**TG 18:1_20:1_22:6**

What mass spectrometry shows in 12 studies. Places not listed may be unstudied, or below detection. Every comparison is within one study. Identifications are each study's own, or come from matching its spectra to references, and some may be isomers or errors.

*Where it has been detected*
* liver (Mus musculus)  2 studies
* blood serum (Mus musculus)  2 studies
* HCT116 spheroids (Homo sapiens)  1 study
* HT-29 spheroids (Homo sapiens)  1 study
* Hep3B cells (Homo sapiens)  1 study
* ear skin (Mus musculus)  1 study
* feces (Mus musculus)  1 study
* kidney (Mus musculus)  1 study
* skeletal muscle (Mus musculus)  1 study
* small intestine (Mus musculus)  1 study
* lung airways (Mus musculus)  1 study
* adipose tissue (Mus musculus)  1 study
* inguinal adipose tissue (Mus musculus)  1 study
* perigonadal adipose tissue (Mus musculus)  1 study
* heart (Mus musculus)  1 study
* liver tumor (Mus musculus)  1 study
* CD8+ T cells (Mus musculus)  1 study

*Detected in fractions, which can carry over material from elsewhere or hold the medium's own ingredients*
* heart, mitochondria (Mus musculus)  1 study

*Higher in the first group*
* high-fat diet vs chow diet, both with plain water, in serum of adult male C57BL/6 mice: 1.8-fold (n=11)
* phosphoethanolamine (3 days) vs control medium, in activated OT-I CD8+ T cells from mice expanded in culture: 1.5-fold (n=5)
* cerulenin (IC50, 48 h) vs control, in human HCT 116 colorectal cancer spheroids: 1.7-fold (n=5)

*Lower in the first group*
* pansteatitis-affected vs healthy, in males, in plasma of wild male Mozambique tilapia: 1.7-fold (n=13)
* Fads2 knockout vs wild type, in liver of 8-10 week old male C57BL/6J mice: 3.4-fold (n=3)
* Fads2 knockout vs wild type, in skeletal muscle of 8-10 week old male C57BL/6J mice: 1.7-fold (n=3)